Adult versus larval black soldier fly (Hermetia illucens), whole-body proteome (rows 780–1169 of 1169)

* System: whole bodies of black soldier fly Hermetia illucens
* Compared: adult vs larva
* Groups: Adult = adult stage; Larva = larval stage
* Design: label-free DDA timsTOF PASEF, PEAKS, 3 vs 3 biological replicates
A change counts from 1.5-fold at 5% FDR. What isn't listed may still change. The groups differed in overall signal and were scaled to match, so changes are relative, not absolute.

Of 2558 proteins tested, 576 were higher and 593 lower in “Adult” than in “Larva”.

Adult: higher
Gene or accession,Name,Fold change,Consistent replicates
XP_037918617.1,tubulin beta-3 chain,2.2-fold,3/3
XP_037916352.1,1 4-alpha-glucan-branching enzyme,2.1-fold,3/3
XP_037921187.1,28S ribosomal protein S29 mitochondrial,2-fold,3/3
XP_037922975.1,'4''-phosphopantetheine phosphatase,2-fold,3/3
XP_037904651.1,adenylyl cyclase-associated protein 1 isoform X3,2-fold,3/3
XP_037922317.1,ATP-dependent RNA helicase bel,2-fold,3/3
XP_037906169.1,cleft lip and palate transmembrane protein 1 homolog,2-fold,3/3
XP_037917578.1,enoyl-[acyl-carrier-protein] reductase mitochondrial,1.9-fold,3/3
XP_037923662.1,short-chain specific acyl-CoA dehydrogenase mitochondrial,1.8-fold,3/3
XP_037915538.1,uroporphyrinogen decarboxylase isoform X2,1.8-fold,3/3
XP_037915997.1,venom serine carboxypeptidase,1.8-fold,3/3
XP_037920826.1,28 kDa ribonucleoprotein chloroplastic,1.8-fold,3/3
XP_037911097.1,glutaredoxin 3,1.7-fold,3/3

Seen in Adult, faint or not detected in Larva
Id,Description,Replicates detected
XP_037910402.1,trans-1 2-dihydrobenzene-1 2-diol dehydrogenase-like,3/3
XP_037905471.1,succinyl-CoA:3-ketoacid-coenzyme A transferase mitochondrial-like isoform X1,3/3
XP_037914046.1,splicing factor U2AF 50 kDa subunit,3/3
XP_037922685.1,uncharacterized protein LOC119658929,3/3
XP_037915889.1,aarF domain-containing kinase 1,3/3
XP_037910086.1,uncharacterized protein DDB_G0271670 isoform X1,3/3
XP_037919674.1,chitooligosaccharidolytic beta-N-acetylglucosaminidase isoform X2,3/3
XP_037912595.1,uncharacterized protein LOC119652487,3/3
XP_037920585.1,eukaryotic translation initiation factor 3 subunit G-1 isoform X1,3/3
XP_037919642.1,28S ribosomal protein S15 mitochondrial,3/3
XP_037902542.1,uncharacterized protein LOC119646226,3/3
XP_037912737.1,phosphoglycerate mutase 2-like,3/3
XP_037922993.1,serine/threonine-protein phosphatase 2A 56 kDa regulatory subunit gamma isoform isoform X6,3/3
XP_037913382.1,acyl-CoA Delta(11) desaturase,3/3
XP_037916132.1,general odorant-binding protein 19d-like isoform X2,3/3
XP_037909558.1,aminopeptidase N,3/3
XP_037902927.1,39S ribosomal protein L4 mitochondrial,3/3
XP_037904047.1,WD repeat-containing protein 7 isoform X3,3/3
XP_037913140.1,esterase E4-like,3/3
XP_037906450.1,turripeptide Pal9.2-like,3/3
XP_037905945.1,mediator of RNA polymerase II transcription subunit 12 isoform X12,3/3
XP_037912663.1,mycosubtilin synthase subunit C,3/3
XP_037911228.1,putative oxidoreductase GLYR1 homolog,3/3
XP_037919328.1,eye-specific diacylglycerol kinase,3/3
XP_037912620.1,larval cuticle protein F1-like isoform X3,3/3
XP_037917557.1,leucine-rich PPR motif-containing protein mitochondrial,3/3
XP_037926426.1,endoplasmic reticulum junction formation protein lunapark-B,3/3
XP_037906265.1,beta-parvin isoform X1,3/3
XP_037924679.1,dnaJ homolog subfamily C member 30 mitochondrial,3/3
XP_037910625.1,(11Z)-hexadec-11-enoyl-CoA conjugase,3/3
XP_037911586.1,GILT-like protein 2,3/3
XP_037907014.1,acyl carrier protein mitochondrial isoform X1,3/3
XP_037911085.1,tubulin beta-2 chain,3/3
XP_037903618.1,putative fatty acyl-CoA reductase CG5065,3/3
XP_037912097.1,lipase 3-like isoform X5,3/3
XP_037923049.1,farnesol dehydrogenase-like,3/3
XP_037910703.1,phosphatidylglycerophosphatase and protein-tyrosine phosphatase 1,3/3
XP_037915075.1,defensin-A-like,3/3
XP_037915539.1,death-associated protein 1,3/3
XP_037909533.1,serine protease HTRA2 mitochondrial-like isoform X1,3/3
XP_037902426.1,putative mediator of RNA polymerase II transcription subunit 12,3/3
XP_037925033.1,acyl-CoA synthetase short-chain family member 3 mitochondrial,3/3
XP_037908513.1,OCIA domain-containing protein 1 isoform X1,3/3
XP_037908218.1,heat shock protein 27-like,3/3
XP_037925761.1,inactivation-no-after-potential D protein,3/3
XP_037923067.1,charged multivesicular body protein 4c isoform X1,3/3
XP_037926980.1,uncharacterized protein LOC119661631 isoform X3,3/3
XP_037926659.1,coiled-coil-helix-coiled-coil-helix domain-containing protein 1,3/3
XP_037912470.1,uncharacterized protein LOC119652419,3/3
XP_037919787.1,palmitoyl-protein thioesterase 1,3/3
XP_037919263.1,leucine-rich repeat extensin-like protein 5,3/3
XP_037904327.1,neurexin-4 isoform X1,3/3
XP_037909611.1,sodium/potassium-transporting ATPase subunit beta-2 isoform X2,3/3
XP_037913506.1,uncharacterized protein LOC119653085,3/3
XP_037925129.1,spermidine synthase-like,3/3
XP_037914681.1,protein argonaute-2 isoform X6,3/3
XP_037917737.1,1-phosphatidylinositol 4 5-bisphosphate phosphodiesterase isoform X1,3/3
XP_037904913.1,poly(rC)-binding protein 3 isoform X2,3/3
XP_037904976.1,chondroitin proteoglycan-2-like,3/3
XP_037920802.1,protein-L-isoaspartate(D-aspartate) O-methyltransferase,3/3
XP_037918159.1,uncharacterized protein LOC119655990,3/3
XP_037914935.1,protein kinase C brain isozyme isoform X1,3/3
XP_037917240.1,mucin-5AC isoform X3,3/3
XP_037914201.1,maltase A1,3/3
XP_037919442.1,thymosin beta isoform X2,3/3
XP_037917536.1,NADH dehydrogenase [ubiquinone] 1 beta subcomplex subunit 3,3/3
XP_037905307.1,ubiquitin thioesterase OTU1,3/3
XP_037909965.1,excitatory amino acid transporter 1,3/3
XP_037920913.1,uncharacterized protein LOC119657858,3/3
XP_037920231.1,uncharacterized protein LOC119657410,3/3
XP_037911900.1,farnesol dehydrogenase-like,3/3
XP_037906608.1,L-lactate dehydrogenase A chain-like,3/3
XP_037916612.1,proteasomal ubiquitin receptor ADRM1 homolog isoform X1,3/3
XP_037916578.1,uncharacterized protein LOC119654986 isoform X3,3/3
XP_037916668.1,lachesin-like,3/3
XP_037915864.1,alpha-amylase A-like,3/3
XP_037910084.1,fructose-1 6-bisphosphatase 1 isoform X1,3/3
XP_037902789.1,nucleoporin seh1,3/3
XP_037921607.1,uncharacterized protein LOC119658336 isoform X2,3/3
XP_037902410.1,mitochondrial potassium channel ATP-binding subunit,3/3
XP_037918883.1,heat shock protein beta-1 isoform X1,3/3
XP_037903214.1,uncharacterized protein LOC119646708,3/3
XP_037926323.1,dihydrolipoyllysine-residue acetyltransferase component of pyruvate dehydrogenase complex mitochondrial isoform X2,3/3
XP_037920680.1,protein ovarian tumor locus-like,3/3
XP_037908437.1,transmembrane protein 70 homolog mitochondrial,3/3
XP_037922805.1,alpha-tocopherol transfer protein-like isoform X1,3/3
XP_037909583.1,sodium/potassium-transporting ATPase subunit alpha isoform X3,3/3
XP_037924065.1,lysosomal aspartic protease-like,3/3
XP_037902612.1,LDLR chaperone boca,3/3
XP_037916913.1,general odorant-binding protein 28a-like,3/3
XP_037904664.1,purine nucleoside phosphorylase isoform X3,3/3
XP_037902812.1,pupal cuticle protein 20-like,3/3
XP_037902482.1,farnesyl pyrophosphate synthase-like,3/3
XP_037924281.1,uncharacterized protein LOC119659983,3/3
XP_037926047.1,plasma membrane calcium-transporting ATPase 2 isoform X3,3/3
XP_037912805.1,myosin regulatory light chain LC-2 mantle muscle,3/3
XP_037909532.1,myosin heavy chain 95F isoform X3,3/3
XP_037920333.1,uncharacterized protein LOC119657483,3/3
XP_037907698.1,trafficking protein particle complex subunit 3-like isoform X2,3/3
XP_037920629.1,protein stoned-B,3/3
XP_037905052.1,RNA-binding protein Musashi homolog Rbp6,3/3
XP_037907977.1,ribosome-recycling factor mitochondrial,3/3
XP_037907076.1,extensin-1-like,3/3
XP_037903939.1,synaptotagmin 1-like isoform X1,3/3
XP_037908189.1,intracellular protein transport protein USO1 isoform X2,3/3
XP_037919316.1,phosphoglycolate phosphatase 2,3/3
XP_037917650.1,probable tRNA N6-adenosine threonylcarbamoyltransferase mitochondrial,3/3
XP_037926569.1,fatty acyl-CoA reductase 1-like,3/3
XP_037926802.1,protein FAM136A,3/3
XP_037909948.1,LIM and senescent cell antigen-like-containing domain protein 1 isoform X2,3/3
XP_037917580.1,oxysterol-binding protein 1 isoform X2,3/3
XP_037916559.1,cytochrome c oxidase assembly factor 7 homolog,3/3
XP_037902650.1,MAGUK p55 subfamily member 7 isoform X4,3/3
XP_037903034.1,lipase member I-like,3/3
XP_037921579.1,fasciclin-1 isoform X9,3/3
XP_037924568.1,protein arginine methyltransferase NDUFAF7 homolog mitochondrial isoform X2,3/3
XP_037923041.1,glycine-rich cell wall structural protein-like,3/3
XP_037925077.1,uncharacterized protein LOC119660523,3/3
XP_037917183.1,histone H1-like,3/3
XP_037922757.1,uncharacterized protein LOC119658956,3/3
XP_037919955.1,39S ribosomal protein L16 mitochondrial,3/3
XP_037909485.1,serine protease easter-like,3/3
XP_037906374.1,fasciclin-3 isoform X2,3/3
XP_037914918.1,muscle LIM protein Mlp84B-like isoform X1,3/3
XP_037914979.1,lysophosphatidylserine lipase ABHD12 isoform X3,3/3
XP_037925525.1,adenosylhomocysteinase-like 1 isoform X2,3/3
XP_037908504.1,gram-negative bacteria-binding protein 3-like,3/3
XP_037921754.1,39S ribosomal protein L38 mitochondrial,3/3
XP_037904572.1,vesicle-associated membrane protein 2 isoform X2,3/3
XP_037913083.1,uridine diphosphate glucose pyrophosphatase NUDT14-like,3/3
XP_037925948.1,twitchin isoform X11,3/3
XP_037911021.1,uncharacterized protein LOC119651482,3/3
XP_037909951.1,NAD-dependent protein deacetylase Sirt2,3/3
XP_037911047.1,FAD-dependent oxidoreductase domain-containing protein 1-like,3/3
XP_037905673.1,uncharacterized protein LOC119648166,3/3
XP_037908706.1,peroxiredoxin-6-like,3/3
XP_037924512.1,troponin C isoallergen Bla g 6.0101-like isoform X2,3/3
XP_037916666.1,pupal cuticle protein Edg-84A-like,3/3
XP_037906551.1,transmembrane protein 11 homolog mitochondrial isoform X2,3/3
XP_037913752.1,uncharacterized protein LOC119653235,3/3
XP_037924007.1,uncharacterized protein LOC119659807,3/3
XP_037923787.1,arginine kinase,3/3
XP_037905742.1,zinc finger protein on ecdysone puffs,3/3
XP_037902990.1,uncharacterized protein LOC119646572,3/3
XP_037907056.1,chitin deacetylase 8-like,3/3
XP_037918292.1,alpha-actinin sarcomeric isoform X3,3/3
XP_037906184.1,titin-like,3/3
XP_037903916.1,uncharacterized protein LOC119647180,3/3
XP_037927007.1,uncharacterized protein LOC119661647,3/3
XP_037906061.1,heat shock protein 23-like,3/3
XP_037925019.1,uncharacterized protein C11D3.03c,3/3
XP_037916598.1,lamin-B receptor,3/3
XP_037926770.1,uncharacterized protein LOC119661478,3/3
XP_037920042.1,J domain-containing protein,3/3
XP_037913126.1,putative OPA3-like protein CG13603 isoform X2,3/3
XP_037913213.1,elongation of very long chain fatty acids protein AAEL008004 isoform X1,3/3
XP_037909481.1,metal transporter CNNM4 isoform X1,3/3
XP_037923227.1,serine-threonine kinase receptor-associated protein,3/3
XP_037923604.1,glucose dehydrogenase,3/3
XP_037917440.1,CCHC-type zinc finger protein CG3800,3/3
XP_037908572.1,heat shock protein 27-like,3/3
XP_037914518.1,iron-sulfur cluster assembly 1 homolog mitochondrial,3/3
XP_037912167.1,uncharacterized protein LOC119652258,3/3
XP_037916563.1,succinate dehydrogenase assembly factor 2-A mitochondrial,3/3
XP_037912808.1,UDP-glycosyltransferase UGT5-like,3/3
XP_037910695.1,glutathione S-transferase D1-like,3/3
XP_037916129.1,uncharacterized protein LOC119654691,3/3
XP_037923729.1,casein kinase I isoform X5,3/3
XP_037922746.1,ATP-binding cassette sub-family B member 6 mitochondrial,3/3

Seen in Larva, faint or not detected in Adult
Gene or accession,Name,Replicates detected
XP_037917323.1,uncharacterized protein LOC119655493,3/3
XP_037914813.1,serine protease SP24D-like,3/3
XP_037910883.1,probable cytochrome P450 6a21,3/3
XP_037908606.1,brachyurin-like,3/3
XP_037927157.1,altered inheritance of mitochondria protein 3-like,3/3
XP_037907883.1,protein spaetzle 5 isoform X3,3/3
XP_037922761.1,angiotensin-converting enzyme-like,3/3
XP_037917424.1,juvenile hormone epoxide hydrolase 1-like isoform X2,3/3
XP_037921272.1,CD109 antigen-like isoform X20,3/3
XP_037914939.1,alpha-amylase A-like,3/3
XP_037906623.1,pupal cuticle protein Edg-78E-like,3/3
XP_037909530.1,myosin heavy chain 95F isoform X1,3/3
XP_037908323.1,trypsin-4-like,3/3
XP_037920444.1,NPC intracellular cholesterol transporter 1 homolog 1b,3/3
XP_037902653.1,juvenile hormone epoxide hydrolase 2-like,3/3
XP_037915774.1,trypsin delta-like,3/3
XP_037906408.1,dopamine N-acetyltransferase-like,3/3
XP_037912546.1,heterogeneous nuclear ribonucleoprotein R isoform X10,3/3
XP_037927171.1,juvenile hormone epoxide hydrolase 1-like,3/3
XP_037913340.1,zinc carboxypeptidase-like,3/3
XP_037915968.1,apolipoprotein D-like isoform X4,3/3
XP_037917169.1,probable cytochrome P450 6g2,3/3
XP_037908086.1,carboxypeptidase B-like,3/3
XP_037913084.1,putative carbonic anhydrase 3,3/3
XP_037911389.1,uncharacterized protein LOC119651733,3/3
XP_037921747.1,cytochrome P450 CYP12A2-like isoform X2,3/3
XP_037908548.1,putative uncharacterized protein DDB_G0290521,3/3
XP_037913919.1,cytochrome P450 4d1-like,3/3
XP_037917583.1,beta-1 3-glucan-binding protein-like,3/3
XP_037902794.1,probable cytochrome P450 6a13,3/3
XP_037925666.1,calcium/calmodulin-dependent protein kinase type II alpha chain isoform X17,3/3
XP_037919894.1,acyl-CoA Delta(11) desaturase-like,3/3
XP_037912412.1,HEAT repeat-containing protein 3,3/3
XP_037903316.1,uncharacterized protein LOC119646797 isoform X3,3/3
XP_037926466.1,guanine nucleotide-binding protein G(q) subunit alpha isoform X3,3/3
XP_037907965.1,brachyurin-like,3/3
XP_037904109.1,uncharacterized protein LOC119647283 isoform X2,3/3
XP_037915126.1,uncharacterized protein LOC119654035,3/3
XP_037907910.1,glutathione S-transferase 1-like,3/3
XP_037920041.1,endocuticle structural glycoprotein SgAbd-1-like,3/3
XP_037904776.1,uncharacterized protein LOC119647739,3/3
XP_037920192.1,mucin-5AC-like,3/3
XP_037902820.1,probable cytochrome P450 6a14,3/3
XP_037919900.1,endocuticle structural glycoprotein SgAbd-2-like,3/3
XP_037921697.1,troponin I isoform X13,3/3
XP_037906140.1,cuticle protein 16.5-like,3/3
XP_037923775.1,probable fatty acid-binding protein,3/3
XP_037921313.1,glutathione hydrolase 1 proenzyme-like,3/3
XP_037907911.1,glutathione S-transferase 1-like,3/3
XP_037906273.1,beta-parvin isoform X2,3/3
XP_037916159.1,lysozyme 2-like,3/3
XP_037914814.1,serine protease SP24D-like,3/3
XP_037922352.1,uncharacterized protein LOC119658746,3/3
XP_037921052.1,ring canal kelch homolog,3/3
XP_037902659.1,lectizyme-like,3/3
XP_037914339.1,atypical protein kinase C isoform X2,3/3
XP_037920940.1,probable isoaspartyl peptidase/L-asparaginase GA20639,3/3
XP_037905681.1,brachyurin-like,3/3
XP_037916155.1,galectin-5-like,3/3
XP_037921751.1,probable cytochrome P450 12a4 mitochondrial isoform X6,3/3
XP_037919563.1,mucin-2-like,3/3
XP_037924714.1,probable fatty acid-binding protein,3/3
XP_037911642.1,transmembrane protease serine 9,3/3
XP_037904500.1,mucin-2-like,3/3
XP_037916231.1,lysozyme c-1-like,3/3
XP_037926988.1,alpha-tocopherol transfer protein-like,3/3
XP_037910276.1,stathmin-1-A isoform X2,3/3
XP_037922210.1,peptidoglycan-recognition protein LB-like,3/3
XP_037915957.1,procathepsin L-like,3/3
XP_037911019.1,uncharacterized protein LOC119651480,3/3
XP_037917378.1,zinc metalloproteinase nas-15-like,3/3
XP_037904879.1,anion exchange protein 3 isoform X6,3/3
XP_037907141.1,ero1-like protein,3/3
XP_037920296.1,pupal cuticle protein Edg-78E-like,3/3
XP_037913385.1,ninjurin-2-like isoform X2,3/3
XP_037904108.1,uncharacterized protein LOC119647283 isoform X1,3/3
XP_037919393.1,uncharacterized protein LOC119656824 isoform X1,3/3
XP_037902711.1,pancreatic triacylglycerol lipase-like,3/3
XP_037923603.1,glucose dehydrogenase,3/3
XP_037917324.1,trypsin beta-like,3/3
XP_037919970.1,pupal cuticle protein Edg-78E-like,3/3
XP_037909701.1,myosin heavy chain muscle isoform X7,3/3
XP_037913000.1,larval cuticle protein A2B-like,3/3
XP_037902687.1,pupal cuticle protein 27 isoform X3,3/3
XP_037919578.1,histone-lysine N-methyltransferase H3 lysine-79 specific-like,3/3
XP_037910103.1,kynurenine formamidase-like isoform X2,3/3
XP_037910919.1,probable multidrug resistance-associated protein lethal(2)03659 isoform X2,3/3
XP_037915817.1,galectin-4-like,3/3
XP_037920314.1,cell wall protein DAN4 isoform X2,3/3
XP_037912917.1,zinc carboxypeptidase-like,3/3
XP_037917078.1,glucose dehydrogenase,3/3
XP_037921544.1,protein spaetzle-like isoform X1,3/3
XP_037921736.1,probable cytochrome P450 304a1,3/3
XP_037903010.1,juvenile hormone epoxide hydrolase 1-like,3/3
XP_037906481.1,cuticle protein 16.5-like,3/3
XP_037910913.1,uncharacterized protein LOC119651398,3/3
XP_037903649.1,uncharacterized protein LOC119646997 isoform X2,3/3
XP_037916058.1,beta-1 3-glucan-binding protein-like isoform X2,3/3
XP_037921546.1,protein spaetzle-like isoform X3,3/3
XP_037911994.1,uncharacterized protein LOC119652126,3/3
XP_037912898.1,zinc carboxypeptidase-like,3/3
XP_037916715.1,UDP-glucosyltransferase 2-like,3/3
XP_037923378.1,uncharacterized protein LOC119659389,3/3
XP_037916608.1,lysozyme 1-like,3/3
XP_037926613.1,juvenile hormone epoxide hydrolase 1-like isoform X1,3/3
XP_037921248.1,CD109 antigen-like isoform X17,3/3
XP_037911997.1,protein G12-like,3/3
XP_037913493.1,uncharacterized protein LOC119653077,3/3
XP_037912986.1,cuticle protein 21-like,3/3
XP_037920180.1,integumentary mucin C.1-like,3/3
XP_037906232.1,transmembrane protease serine 9-like,3/3
XP_037914722.1,reticulon-1 isoform X2,3/3
XP_037923714.1,mucin-3A-like,3/3
XP_037903287.1,uncharacterized protein LOC119646773,3/3
XP_037912724.1,cytochrome P450 9e2-like,3/3
XP_037915938.1,beta-1 3-glucan-binding protein-like,3/3
XP_037923453.1,protein RRP5 homolog,3/3
XP_037917367.1,zinc metalloproteinase nas-6-like isoform X2,3/3
XP_037924358.1,probable salivary secreted peptide,3/3
XP_037902744.1,UDP-glycosyltransferase UGT5-like isoform X1,3/3
XP_037904576.1,peptide methionine sulfoxide reductase isoform X3,3/3
XP_037913011.1,probable cytochrome P450 6a23,3/3
XP_037923802.1,probable fatty acid-binding protein,3/3
XP_037908574.1,early nodulin-75-like,3/3
XP_037919392.1,uncharacterized protein LOC119656823 isoform X2,3/3
XP_037926368.1,uncharacterized protein LOC119661216,3/3
XP_037920265.1,uncharacterized protein LOC119657434 isoform X1,3/3
XP_037922904.1,probable cytochrome P450 28d1,3/3
XP_037925635.1,cytochrome P450 6A1-like,3/3
XP_037924908.1,uncharacterized protein LOC119660430,3/3
XP_037927201.1,peroxisomal membrane protein 11A,3/3
XP_037905868.1,uncharacterized protein LOC119648284,3/3
XP_037903262.1,probable cytochrome P450 6a14,3/3
XP_037918329.1,esterase E4-like,3/3
XP_037922758.1,uncharacterized protein LOC119658957,3/3
XP_037921661.1,probable cytochrome P450 12a4 mitochondrial,3/3
XP_037919439.1,thioredoxin domain-containing protein 5 homolog isoform X2,3/3
XP_037913899.1,farnesol dehydrogenase-like,3/3
XP_037912008.1,uncharacterized protein LOC119652140,3/3
XP_037922357.1,uncharacterized protein LOC119658747,3/3
XP_037921931.1,carboxypeptidase B-like,3/3
XP_037919926.1,uncharacterized protein LOC119657194,3/3
XP_037923132.1,larval cuticle protein 1-like,3/3
XP_037922342.1,uncharacterized protein LOC119658740,3/3
XP_037919397.1,uncharacterized protein LOC119656825,3/3
XP_037903383.1,pancreatic triacylglycerol lipase-like,3/3
XP_037924815.1,lysosomal aspartic protease-like,3/3
XP_037907893.1,chymotrypsin BI-like,3/3
XP_037913263.1,serine protease 7-like isoform X2,3/3
XP_037908532.1,cationic amino acid transporter 3 isoform X3,3/3
XP_037908607.1,UDP-glycosyltransferase UGT5-like,3/3
XP_037920694.1,lipoamide acyltransferase component of branched-chain alpha-keto acid dehydrogenase complex mitochondrial,3/3
XP_037920407.1,putative cystathionine gamma-lyase 2,3/3
XP_037920018.1,uncharacterized protein LOC119657261,3/3
XP_037924473.1,protein takeout-like,3/3
XP_037913024.1,uncharacterized protein LOC119652781 isoform X3,3/3
XP_037913424.1,prion-like-(Q/N-rich) domain-bearing protein 25,3/3
XP_037912181.1,alkyldihydroxyacetonephosphate synthase,3/3
XP_037917593.1,facilitated trehalose transporter Tret1-like,3/3
XP_037911420.1,mitogen-activated protein kinase ERK-A isoform X3,3/3
XP_037915006.1,alpha-amylase-related protein-like,3/3
XP_037919739.1,glycine-rich cell wall structural protein-like,3/3
XP_037903427.1,probable cytochrome P450 6a20,3/3
XP_037914712.1,trypsin delta-like,3/3
XP_037920322.1,ctenidin-1-like,3/3
XP_037921216.1,CD109 antigen-like isoform X13,3/3
XP_037926628.1,farnesol dehydrogenase-like,3/3
XP_037923889.1,uncharacterized protein LOC119659708,3/3
XP_037912886.1,probable cytochrome P450 6a23,3/3
XP_037906494.1,glutathione S-transferase 1-like,3/3
XP_037911277.1,uncharacterized protein LOC119651661,3/3
XP_037906512.1,UDP-glycosyltransferase UGT5,3/3
XP_037921698.1,troponin I isoform X14,3/3
XP_037923457.1,phenoloxidase 2-like,3/3
XP_037919275.1,uncharacterized protein LOC119656766,3/3
XP_037919183.1,cystathionine beta-synthase-like protein,3/3
XP_037906004.1,uncharacterized protein LOC119648361,3/3
XP_037921371.1,uncharacterized protein LOC119658176,3/3
XP_037906495.1,glutathione S-transferase 1-like,3/3
XP_037921610.1,glutathione hydrolase 1 proenzyme,3/3
XP_037916627.1,lysozyme 2-like,3/3
XP_037915927.1,polyadenylate-binding protein-interacting protein 1 isoform X4,3/3
XP_037905460.1,transcription factor 25 isoform X2,3/3
XP_037926660.1,probable cytochrome P450 6a21,3/3
XP_037910150.1,glutamyl aminopeptidase-like isoform X2,3/3
XP_037915718.1,nardilysin,3/3
XP_037907022.1,fibrous sheath CABYR-binding protein,3/3
XP_037903319.1,probable cytochrome P450 6a21,3/3
XP_037924777.1,uncharacterized protein LOC119660351 isoform X1,3/3
XP_037912000.1,protein G12-like,3/3
XP_037921933.1,carboxypeptidase B-like,3/3
XP_037923384.1,mitochondrial pyruvate carrier 2-like isoform X2,3/3
XP_037917368.1,zinc metalloproteinase nas-6-like isoform X3,3/3
XP_037924291.1,farnesol dehydrogenase-like,3/3
XP_037917839.1,trypsin delta-like,3/3
XP_037907326.1,protein MON2 homolog isoform X2,3/3
XP_037916206.1,trypsin delta-like,3/3
XP_037922169.1,serine/threonine-protein kinase 16,3/3
XP_037918421.1,ceramide synthase 5 isoform X1,3/3
XP_037916796.1,RRP12-like protein,3/3
XP_037919431.1,rab3 GTPase-activating protein regulatory subunit isoform X2,3/3
XP_037912015.1,peroxisomal acyl-coenzyme A oxidase 3,3/3
XP_037912999.1,larval cuticle protein A2B-like,3/3
XP_037922995.1,serine/threonine-protein phosphatase 2A 56 kDa regulatory subunit gamma isoform isoform X7,3/3
XP_037917405.1,alpha-tocopherol transfer protein-like,3/3
XP_037910854.1,probable cytochrome P450 9f2 isoform X2,3/3
XP_037903256.1,probable cytochrome P450 6a14,3/3
XP_037917366.1,zinc metalloproteinase nas-6-like isoform X1,3/3